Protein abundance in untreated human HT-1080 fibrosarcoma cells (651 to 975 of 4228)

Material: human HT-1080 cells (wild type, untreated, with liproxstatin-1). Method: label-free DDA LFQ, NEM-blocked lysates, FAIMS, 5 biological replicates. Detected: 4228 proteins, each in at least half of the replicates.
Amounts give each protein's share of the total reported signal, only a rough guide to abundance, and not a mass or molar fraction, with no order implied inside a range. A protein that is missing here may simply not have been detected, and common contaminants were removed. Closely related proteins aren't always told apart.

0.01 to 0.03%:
  ABCF1 – ATP-binding cassette sub-family F member 1
  ACO1 – Cytoplasmic aconitate hydratase
  ACOT7 – Cytosolic acyl coenzyme A thioester hydrolase
  ACSL3 – Fatty acid CoA ligase Acsl3
  ACTR1A – Alpha-centractin
  ADAR – Double-stranded RNA-specific adenosine deaminase
  ADRM1 – Proteasomal ubiquitin receptor ADRM1
  AHCYL1/AHCYL2 – S-adenosylhomocysteine hydrolase-like protein 1
  AHNAK2 – Protein AHNAK2
  AIMP1 – Aminoacyl tRNA synthase complex-interacting multifunctional protein 1
  AIMP2 – Aminoacyl tRNA synthase complex-interacting multifunctional protein 2
  ALCAM – CD166 antigen
  ALDH7A1 – Alpha-aminoadipic semialdehyde dehydrogenase
  ALDH9A1 – 4-trimethylaminobutyraldehyde dehydrogenase
  ANP32E – Acidic leucine-rich nuclear phosphoprotein 32 family member E
  ANXA11 – Annexin A11
  ANXA4 – Annexin A4
  AP2A1 – AP-2 complex subunit alpha-1
  AP2B1 – AP-2 complex subunit beta
  APMAP – Adipocyte plasma membrane-associated protein
  APRT – Adenine phosphoribosyltransferase
  ARHGAP1 – Rho GTPase-activating protein 1
  ARHGAP29 – Rho GTPase-activating protein 29
  ARHGEF2 – Rho guanine nucleotide exchange factor 2
  ARPC5 – Actin-related protein 2/3 complex subunit 5
  ASPH – Aspartyl/asparaginyl beta-hydroxylase
  ATP2A2 – Sarcoplasmic/endoplasmic reticulum calcium ATPase 2
  ATP5ME – ATP synthase F(0) complex subunit e, mitochondrial
  ATP5MG – ATP synthase F(0) complex subunit g, mitochondrial
  ATP5PD – ATP synthase peripheral stalk subunit d, mitochondrial
  ATP5PO – ATP synthase peripheral stalk subunit OSCP, mitochondrial
  ATP6V1B2 – V-type proton ATPase subunit B, brain isoform
  ATXN2L – Ataxin-2-like protein
  BCCIP – BRCA2 and CDKN1A-interacting protein
  BCLAF1 – Bcl-2-associated transcription factor 1
  BECN1 – Beclin-1
  BLM – RecQ-like DNA helicase BLM
  CAD – Multifunctional protein CAD
  CAPN1 – Calpain-1 catalytic subunit
  CAPNS1 – Calpain small subunit 1
  CAPRIN1 – Caprin-1
  CAPZA2 – F-actin-capping protein subunit alpha-2
  CBR1 – Carbonyl reductase [NADPH] 1
  CDC5L – Cell division cycle 5-like protein
  CDK1 – Cyclin-dependent kinase 1
  CERS2 – Ceramide synthase 2
  CFL2 – Cofilin-2
  CIAPIN1 – Anamorsin
  CLNS1A – Methylosome subunit pICln
  CNP – 2',3'-cyclic-nucleotide 3'-phosphodiesterase
  COPB1 – Coatomer subunit beta
  COPS3 – COP9 signalosome complex subunit 3
  COX4I1 – Cytochrome c oxidase subunit 4 isoform 1, mitochondrial
  CPSF7 – Cleavage and polyadenylation specificity factor subunit 7
  CTBP2 – C-terminal-binding protein 2
  CTPS1 – CTP synthase 1
  CTSD – Cathepsin D
  CUL2 – Cullin-2
  CYB5R3 – NADH-cytochrome b5 reductase 3
  DAZAP1 – DAZ-associated protein 1
  DCTN2 – Dynactin subunit 2
  DDB2 – DNA damage-binding protein 2
  DDX1 – ATP-dependent RNA helicase DDX1
  DDX19A – ATP-dependent RNA helicase DDX19A
  DDX39A – ATP-dependent RNA helicase DDX39A
  DDX42 – ATP-dependent RNA helicase DDX42
  DDX6 – Probable ATP-dependent RNA helicase DDX6
  DENR – Density-regulated protein
  DHX15 – ATP-dependent RNA helicase DHX15
  DIAPH1 – Protein diaphanous homolog 1
  DNAJB11 – DnaJ homolog subfamily B member 11
  DNAJC8 – DnaJ homolog subfamily C member 8
  DNM1L – Dynamin-1-like protein
  DPP3 – Dipeptidyl peptidase 3
  DPYSL3 – Dihydropyrimidinase-related protein 3
  DYNLRB1 – Dynein light chain roadblock-type 1
  EBNA1BP2 – Probable rRNA-processing protein EBP2
  EEA1 – Early endosome antigen 1
  EIF1AX/EIF1AY – Eukaryotic translation initiation factor 1A, X-chromosomal
  EIF2B1 – Translation initiation factor eIF2B subunit alpha
  EIF3K – Eukaryotic translation initiation factor 3 subunit K
  EIF3M – Eukaryotic translation initiation factor 3 subunit M
  EIF4A2 – Eukaryotic initiation factor 4A-II
  EIF4A3 – Eukaryotic initiation factor 4A-III
  EIF5 – Eukaryotic translation initiation factor 5
  ELOB – Elongin-B
  ELOC – Elongin-C
  EPB41L3 – Erythrocyte membrane protein band 4.1 like 3
  EPHA2 – Ephrin type-A receptor 2
  ERH – Enhancer of rudimentary homolog
  ERLIN2 – Erlin-2
  ETFA – Electron transfer flavoprotein subunit alpha, mitochondrial
  ETFB – Electron transfer flavoprotein subunit beta
  FADS2 – Acyl-CoA 6-desaturase
  FARSB – Phenylalanine--tRNA ligase beta subunit
  FKBP10 – Peptidyl-prolyl cis-trans isomerase FKBP10
  FKBP8 – Peptidyl-prolyl cis-trans isomerase FKBP8
  FTSJ3 – pre-rRNA 2'-O-ribose RNA methyltransferase FTSJ3
  GCN1 – Stalled ribosome sensor GCN1
  GLRX3 – Glutaredoxin-3
  GMFB – Glia maturation factor beta
  GNPDA1 – Glucosamine-6-phosphate deaminase 1
  GOT1 – Aspartate aminotransferase, cytoplasmic
  GRHPR – Glyoxylate reductase/hydroxypyruvate reductase
  GSN – Gelsolin
  GSPT1 – Eukaryotic peptide chain release factor GTP-binding subunit ERF3A
  GSR – Glutathione reductase, mitochondrial
  GTF2I – General transcription factor II-I
  H1-10 – Histone H1.10
  H2BC13/H2BC9/H2BC15/… – Histone H2B type 1-L
  HADHA – Trifunctional enzyme subunit alpha, mitochondrial
  HADHB – Trifunctional enzyme subunit beta, mitochondrial
  HARS1 – Histidine--tRNA ligase, cytoplasmic
  HEXB – Beta-hexosaminidase subunit beta
  HMGA1 – High mobility group protein HMG-I/HMG-Y
  HMGA2 – High mobility group protein HMGI-C
  HMGB3 – High mobility group protein B3
  HMGCS1 – Hydroxymethylglutaryl-CoA synthase, cytoplasmic
  HNRNPUL1 – Heterogeneous nuclear ribonucleoprotein U-like protein 1
  HOOK3 – Protein Hook homolog 3
  HPRT1 – Hypoxanthine-guanine phosphoribosyltransferase
  HSD17B10 – 3-hydroxyacyl-CoA dehydrogenase type-2
  HSD17B12 – Very-long-chain 3-oxoacyl-CoA reductase
  IDI1 – Isopentenyl-diphosphate Delta-isomerase 1
  IFI16 – Gamma-interferon-inducible protein 16
  IGF2BP1 – Insulin-like growth factor 2 mRNA-binding protein 1
  IGF2BP3 – Insulin-like growth factor 2 mRNA-binding protein 3
  IMMT – MICOS complex subunit MIC60
  ITGA5 – Integrin alpha-5
  LAMP1 – Lysosome-associated membrane glycoprotein 1
  LARP1 – La-related protein 1
  LARS1 – Leucine--tRNA ligase, cytoplasmic
  LIMA1 – LIM domain and actin-binding protein 1
  LMAN1 – Protein ERGIC-53
  LONP1 – Lon protease homolog, mitochondrial
  LPP – Lipoma-preferred partner
  LRPPRC – Leucine-rich PPR motif-containing protein, mitochondrial
  LRRC47 – Leucine-rich repeat-containing protein 47
  LSM8 – U6 snRNA-associated Sm-like protein LSm8
  LTA4H – Leukotriene A-4 hydrolase
  MAGEB2 – Melanoma-associated antigen B2
  MAP2K1 – Dual specificity mitogen-activated protein kinase kinase 1
  MARS1 – Methionine--tRNA ligase, cytoplasmic
  MCM5 – DNA replication licensing factor MCM5
  MCM6 – DNA replication licensing factor MCM6
  MCM7 – DNA replication licensing factor MCM7
  MCTS1/MCTS2 – Malignant T-cell-amplified sequence 1
  METAP2 – Methionine aminopeptidase 2
  MKI67 – Proliferation marker protein Ki-67
  MPDU1 – Mannose-P-dolichol utilization defect 1 protein
  MSH2 – DNA mismatch repair protein Msh2
  MTA2 – Metastasis-associated protein MTA2
  MTCH2 – Mitochondrial carrier homolog 2
  MTDH – Protein LYRIC
  MTPN – Myotrophin
  MYO6 – Unconventional myosin-VI
  NAA10 – N-alpha-acetyltransferase 10
  NAA15 – N-alpha-acetyltransferase 15, NatA auxiliary subunit
  NAP1L4 – Nucleosome assembly protein 1-like 4
  NASP – Nuclear autoantigenic sperm protein
  NAT10 – RNA cytidine acetyltransferase
  NCEH1 – Neutral cholesterol ester hydrolase 1
  NDRG1 – Protein NDRG1
  NHERF1 – Na(+)/H(+) exchange regulatory cofactor NHE-RF1
  NIP7 – 60S ribosome subunit biogenesis protein NIP7 homolog
  NMD3 – 60S ribosomal export protein NMD3
  NNMT – Nicotinamide N-methyltransferase
  NOB1 – RNA-binding protein NOB1
  NOC2L – Nucleolar complex protein 2 homolog
  NOP2 – 28S rRNA (cytosine(4447)-C(5))-methyltransferase
  NRBP1 – Nuclear receptor-binding protein
  NUDT5 – ADP-sugar pyrophosphatase
  NUMA1 – Nuclear mitotic apparatus protein 1
  NUP155 – Nuclear pore complex protein Nup155
  NUTF2 – Nuclear transport factor 2
  OTUB1 – Ubiquitin thioesterase OTUB1
  OXSR1 – Serine/threonine-protein kinase OSR1
  PABPC4 – Polyadenylate-binding protein 4
  PACSIN2 – Protein kinase C and casein kinase substrate in neurons protein 2
  PAFAH1B1 – Platelet-activating factor acetylhydrolase IB subunit beta
  PAWR – PRKC apoptosis WT1 regulator protein
  PDCD11 – Protein RRP5 homolog
  PDCD6IP – Programmed cell death 6-interacting protein
  PDLIM7 – PDZ and LIM domain protein 7
  PDS5B – Sister chromatid cohesion protein PDS5 homolog B
  PEPD – Xaa-Pro dipeptidase
  PES1 – Pescadillo homolog
  PGM2 – Phosphopentomutase
  PLOD2 – Procollagen-lysine,2-oxoglutarate 5-dioxygenase 2
  PLPBP – Pyridoxal phosphate homeostasis protein
  PM20D2 – Xaa-Arg dipeptidase
  PNN – Pinin
  POLR2A – DNA-directed RNA polymerase II subunit RPB1
  POLR2H – DNA-directed RNA polymerases I, II, and III subunit RPABC3
  PPIH – Peptidyl-prolyl cis-trans isomerase H
  PPIL1 – Peptidyl-prolyl cis-trans isomerase-like 1
  PPM1G – Protein phosphatase 1G
  PPP2CA – Serine/threonine-protein phosphatase 2A catalytic subunit alpha isoform
  PPP2R2A – Serine/threonine-protein phosphatase 2A 55 kDa regulatory subunit B alpha isoform
  PPP6C – Serine/threonine-protein phosphatase 6 catalytic subunit
  PRDX4 – Peroxiredoxin-4
  PRDX5 – Peroxiredoxin-5, mitochondrial
  PRMT1 – Protein arginine N-methyltransferase 1
  PRPF8 – Pre-mRNA-processing-splicing factor 8
  PSMC3 – 26S proteasome regulatory subunit 6A
  PSMC4 – 26S proteasome regulatory subunit 6B
  PSMD1 – 26S proteasome non-ATPase regulatory subunit 1
  PSMD12 – 26S proteasome non-ATPase regulatory subunit 12
  PSMD13 – 26S proteasome non-ATPase regulatory subunit 13
  PSMD3 – 26S proteasome non-ATPase regulatory subunit 3
  PSMD4 – 26S proteasome non-ATPase regulatory subunit 4
  PSMD6 – 26S proteasome non-ATPase regulatory subunit 6
  PSME1 – Proteasome activator complex subunit 1
  PSMG2 – Proteasome assembly chaperone 2
  PSPC1 – Paraspeckle component 1
  PTGES3 – Prostaglandin E synthase 3
  PTMS – Parathymosin
  PXN – Paxillin
  QARS1 – Glutamine--tRNA ligase
  RAB2A – Ras-related protein Rab-2A
  RALA – Ras-related protein Ral-A
  RAP2B – Ras-related protein Rap-2b
  RBBP7 – Histone-binding protein RBBP7
  RBM39 – RNA-binding protein 39
  RDX – Radixin
  RECQL – ATP-dependent DNA helicase Q1
  RHEB – GTP-binding protein Rheb
  RHOC – Rho-related GTP-binding protein RhoC
  RNMT – mRNA cap guanine-N(7) methyltransferase
  RPA2 – Replication protein A 32 kDa subunit
  RPF2 – Ribosome production factor 2 homolog
  RPL32 – Large ribosomal subunit protein eL32
  RRAS2 – Ras-related protein R-Ras2
  RRBP1 – Ribosome-binding protein 1
  RRP12 – RRP12-like protein
  RTCB – RNA-splicing ligase RtcB homolog
  RTN3 – Reticulon-3
  S100A6 – Protein S100-A6
  SAFB – Scaffold attachment factor B1
  SAFB2 – Scaffold attachment factor B2
  SAR1A – Small COPII coat GTPase SAR1A
  SBF1 – Myotubularin-related protein 5
  SCRN1 – Secernin-1
  SDHA – Succinate dehydrogenase [ubiquinone] flavoprotein subunit, mitochondrial
  SEC13 – Protein SEC13 homolog
  SEC22B – Vesicle-trafficking protein SEC22b
  SEC23A – Protein transport protein Sec23A
  SEC31A – Protein transport protein Sec31A
  SERPINE1 – Plasminogen activator inhibitor 1
  SF3B3 – Splicing factor 3B subunit 3
  SFXN1 – Sideroflexin-1
  SLC16A1 – Monocarboxylate transporter 1
  SLC25A22 – Mitochondrial glutamate carrier 1
  SLIRP – SRA stem-loop-interacting RNA-binding protein, mitochondrial
  SLK – STE20-like serine/threonine-protein kinase
  SMC1A – Structural maintenance of chromosomes protein 1A
  SMC2 – Structural maintenance of chromosomes protein 2
  SMC3 – Structural maintenance of chromosomes protein 3
  SMS – Spermine synthase
  SNRNP200 – U5 small nuclear ribonucleoprotein 200 kDa helicase
  SNRNP70 – U1 small nuclear ribonucleoprotein 70 kDa
  SNRPA1 – U2 small nuclear ribonucleoprotein A'
  SNX2 – Sorting nexin-2
  SORD – Sorbitol dehydrogenase
  SPART – Spartin
  SPCS3 – Signal peptidase complex subunit 3
  SPTAN1 – Spectrin alpha chain, non-erythrocytic 1
  SRM – Spermidine synthase
  SRP72 – Signal recognition particle subunit SRP72
  SRPRB – Signal recognition particle receptor subunit beta
  SRRM2 – Serine/arginine repetitive matrix protein 2
  SRSF10 – Serine/arginine-rich splicing factor 10
  SSRP1 – FACT complex subunit SSRP1
  STAM – Signal transducing adapter molecule 1
  STAU1 – Double-stranded RNA-binding protein Staufen homolog 1
  STK4 – Serine/threonine-protein kinase 4
  STOML2 – Stomatin-like protein 2, mitochondrial
  SUB1 – Activated RNA polymerase II transcriptional coactivator p15
  SUCLG2 – Succinate--CoA ligase [GDP-forming] subunit beta, mitochondrial
  SUGT1 – Protein SGT1 homolog
  SUMO1/SUMO1P1 – Small ubiquitin-related modifier 1
  SUPT5H – Transcription elongation factor SPT5
  TAF15 – TATA-binding protein-associated factor 2N
  TALDO1 – Transaldolase
  TARDBP – TAR DNA-binding protein 43
  TCOF1 – Treacle ribosome biogenesis factor 1
  TFG – Protein TFG
  TIAL1 – Nucleolysin TIAR
  TM9SF2 – Transmembrane 9 superfamily member 2
  TMCO1 – Calcium load-activated calcium channel
  TMED7 – Transmembrane emp24 domain-containing protein 7
  TMEM33 – Transmembrane protein 33
  TMEM43 – Transmembrane protein 43
  TMPO – Lamina-associated polypeptide 2, isoform alpha
  TMX1 – Thioredoxin-related transmembrane protein 1
  TMX3 – Protein disulfide-isomerase TMX3
  TNPO1 – Transportin-1
  TOMM20 – Mitochondrial import receptor subunit TOM20 homolog
  TOMM22 – Mitochondrial import receptor subunit TOM22 homolog
  TOMM34 – Mitochondrial import receptor subunit TOM34
  TOP2B – DNA topoisomerase 2-beta
  TRIM25 – E3 ubiquitin/ISG15 ligase TRIM25
  TRIP13 – Pachytene checkpoint protein 2 homolog
  TWF1 – Twinfilin-1
  TXNDC12 – Thioredoxin domain-containing protein 12
  U2AF2 – Splicing factor U2AF 65 kDa subunit
  UBE2D3/UBE2D2 – Ubiquitin-conjugating enzyme E2 D3
  UBE2K – Ubiquitin-conjugating enzyme E2 K
  UBE2M – NEDD8-conjugating enzyme Ubc12
  UBFD1 – Ubiquitin domain-containing protein UBFD1
  UBQLN1 – Ubiquilin-1
  UFM1 – Ubiquitin-fold modifier 1
  UQCRC1 – Cytochrome b-c1 complex subunit 1, mitochondrial
  UQCRC2 – Cytochrome b-c1 complex subunit 2, mitochondrial
  USO1 – General vesicular transport factor p115
  USP7 – Ubiquitin carboxyl-terminal hydrolase 7
  VAPA – Vesicle-associated membrane protein-associated protein A
  VARS1 – Valine--tRNA ligase
  VDAC3 – Non-selective voltage-gated ion channel VDAC3
  WDR12 – Ribosome biogenesis protein WDR12
  XRN2 – 5'-3' exoribonuclease 2
  YBX3 – Y-box-binding protein 3
  YKT6 – Synaptobrevin homolog YKT6
  YTHDF3 – YTH domain-containing family protein 3
  YWHAH – 14-3-3 protein eta